## Zea mays LOC542641 (40S ribosomal protein S24)

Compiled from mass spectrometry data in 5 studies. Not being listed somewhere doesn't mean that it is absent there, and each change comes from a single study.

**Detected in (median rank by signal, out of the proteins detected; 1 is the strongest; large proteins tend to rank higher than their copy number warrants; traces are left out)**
  leaf; no. 350 of 1500 (1 study)
  leaf (Zea mays with Bipolaris maydis); no. 280 of 680 (1 study)
  root; no. 470 of 1000 (3 studies, 99 to 900)

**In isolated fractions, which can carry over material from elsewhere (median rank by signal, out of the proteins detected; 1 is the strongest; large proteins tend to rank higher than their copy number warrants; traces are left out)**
  root, soluble fraction; no. 52 of 1100 (1 study)

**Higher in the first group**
  leaves of popcorn maize seedlings of the osmotic-sensitive inbred line 1877-3; PEG osmotic stress vs control in sensitive line: 1.9-fold (n=3)